# Homo sapiens ATM interactor (ATMIN)

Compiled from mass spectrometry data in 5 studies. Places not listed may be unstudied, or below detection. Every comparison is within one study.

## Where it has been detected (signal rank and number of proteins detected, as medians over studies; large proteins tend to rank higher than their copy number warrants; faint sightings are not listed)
• MDA-MB-231 cells: rank 3900 of 5700 (1 study)

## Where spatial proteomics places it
• nucleus: NCI-H1975 cells, NCI-H2009 cells

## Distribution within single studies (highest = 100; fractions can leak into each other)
• HCC1143 cells 100, HCC38 cells 59, SUM149PT cells 49, MDA-MB-157 cells 34, down to MCF7 cells 14

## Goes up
• 2% DMSO vs N2B27 medium without DMSO, in human naive pluripotent stem cells differentiated in 2D culture toward trophectoderm: 1.5-fold

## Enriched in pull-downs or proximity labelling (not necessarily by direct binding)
• anti-CCT3 IP vs mock IgG IP, nuclear fraction, in pull-downs from the nuclear fraction of DSP-crosslinked human HEK293-F cells: quantified only in nucleus CCT3 (n=4)